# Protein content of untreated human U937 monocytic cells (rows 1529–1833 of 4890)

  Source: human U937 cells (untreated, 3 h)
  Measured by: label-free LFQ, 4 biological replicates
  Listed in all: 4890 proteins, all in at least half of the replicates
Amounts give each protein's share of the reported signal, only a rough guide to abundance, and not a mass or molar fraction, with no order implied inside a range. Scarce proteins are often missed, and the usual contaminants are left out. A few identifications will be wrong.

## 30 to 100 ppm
  AASDHPPT
  ACBD3
  ACP1
  ACSS1
  ADA2
  AHCTF1
  AP2M1
  AQR
  ARID3A
  ARL3
  ARPC5L
  ARRB2
  ATP13A1
  ATP5F1D
  ATP5MG
  ATP6V1C1
  BCAS2
  BCAT2
  BCCIP
  BID
  BIN2
  BLVRA
  BOP1
  BST2
  BUD31
  C8orf33
  CAPN1
  CAPN2
  CAPZA2
  CCDC12
  CCDC47
  CCDC9
  CDC73
  CDK11B/CDK11A
  CDKN2AIP
  CENPF
  CHD2
  CIAO1
  CIP2A
  CIRBP
  CLASP2
  CLNS1A
  CLPP
  CLTB
  CNP
  COA7
  COMT
  COPG2
  CPSF1
  CPSF2
  CPSF3
  CPT2
  CST7
  CTNNA1
  CTSB
  CUL2
  CUL4B
  CZIB
  DDX20
  DDX27
  DDX56
  DHCR24
  DHX16
  DLAT
  DNAJC11
  DNAJC9
  DNASE2
  DNPEP
  DNTTIP2
  DOCK8
  DOK3
  DYNC2H1
  EDC3
  EIF2AK2
  EIF2B2
  ELMO1
  EML4
  EPS15
  ESF1
  EXOSC10
  FADS2
  FAF1
  FECH
  FLOT1
  FNBP1
  FTSJ3
  GAK
  GALE
  GALK2
  GAPVD1
  GFUS
  GGA2
  GIT2
  GNL2
  GOLGA3
  GOLGA8O/GOLGA8N/GOLGA8Q
  GOLM1
  GPD2
  GPNMB
  GRHPR
  GTSF1
  GYG1
  H1-0
  H1-4
  HLA-B
  HLTF
  HMGCS1
  HMGN4
  HPCAL1/HPCA
  HSPA14
  HSPA4L
  IGBP1
  IK
  IKZF1
  ILKAP
  KDM1A
  KDM3B
  KIF2A
  KLC1
  KPNA4
  LACTB
  LAS1L
  LEMD2
  LZTFL1
  MADD
  MAGT1
  MAP2K1
  MAPKAPK2
  MDN1
  MFAP1
  MPP1
  MPST
  MRC2
  NCBP1
  NCLN
  NCOA5
  NDUFB10
  NOC3L
  NOL11
  NOSIP
  NTPCR
  NUCKS1
  NUDCD1
  NUDCD3
  NUFIP2
  NUP107
  NUP133
  NUP50
  NUP54
  NUSAP1
  NUTF2
  OCIAD1
  OGT
  OSTF1
  PAF1
  PARVG
  PBK
  PDCL3
  PDE12
  PELP1
  PGAM5
  PGM3
  PHF5A
  PHF6
  PIGS
  PIK3CD
  PIK3R1
  PITPNB
  PKN1
  PLCG1
  PLCG2
  PMPCB
  PMVK
  PNO1
  POFUT1
  POLA1
  POLA2
  POLD2
  POLR1A
  POLR1C
  POLR1E
  POR
  PPAT
  PPIG
  PPP1R12A
  PPP1R18
  PPP2R5D
  PPP3CA
  PPP4R2
  PPP6R3
  PRCP
  PRKAR1A
  PRKRA
  PRPF31
  PRPSAP2
  PSMB5
  PSMD8
  PSMD9
  PTDSS1
  PTPN1
  PTPN11
  PWP1
  PWP2
  QSOX1
  RAB4A
  RAB6A
  RAD50
  RALA
  RALB
  RAP1GDS1
  RBBP6
  REEP4
  RENBP
  RFC3
  RFC5
  RNASEH2A
  RPAP3
  RPRD1B
  RRP15
  RTF2
  SAFB2
  SCAF4
  SCPEP1
  SEC11A
  SEC13
  SEC23A
  SEC23IP
  SEC24C
  SEC61B
  SEC63
  SERF2
  SERPINB8
  SF3B5
  SH3BP1
  SKIC8
  SLC7A5
  SMU1
  SNRPE
  SNTB1
  SNX12
  SPAG9
  SPC24
  SPCS2
  SPEN
  SRSF9
  SSR3
  STAG2
  STAT3
  STAU2
  STRN
  SUCLG2
  SUN2
  SUPT6H
  TAOK3
  TAX1BP1
  TBC1D15
  TBC1D5
  TBCE
  TBL2
  THOC1
  THUMPD1
  TIAL1
  TIMM9
  TLE3
  TLN2
  TM9SF1
  TM9SF3
  TMEM109
  TMX2
  TMX3
  TOMM34
  TPP1
  TRMT112
  TRMT6
  TRRAP
  TSFM
  UAP1
  UBA3
  UBE2D3
  UBE2O
  UBR5
  UFL1
  UGDH
  UMPS
  UPF3B
  USP24
  USP8
  VAMP3
  VAPB
  VPS29
  VPS52
  WAPL
  WDR11
  WDR12
  WDR33
  WDR36
  WDR82
  XAB2
  XPO7
  YTHDC2
  ZC3H14
  ZFR
  ZMYM3
  ZNF326
  ZNRD2